Title: DUF403 domain-containing protein (PA1731), Pseudomonas aeruginosa [Q9I306]

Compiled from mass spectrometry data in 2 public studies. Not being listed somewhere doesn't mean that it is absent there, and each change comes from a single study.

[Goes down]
- Pseudomonas aeruginosa cultured in LB medium to early stationary phase; oxaborole-resistant mutant 5 vs wild type: 1.6× (n=4)
- Pseudomonas aeruginosa cultured in LB medium to early stationary phase; oxaborole-resistant mutant 10 vs wild type: 1.8× (n=4)
- Pseudomonas aeruginosa cultured in LB medium to early stationary phase; oxaborole-resistant mutant 11 vs wild type: quantified only in Wild type (n=4)

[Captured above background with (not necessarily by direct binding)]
- probe-labelled, biotin-enriched proteins from Pseudomonas aeruginosa PAO1 cells; heme probe IW39 vs DMSO, cells grown in minimal medium: 3.7× (n=4)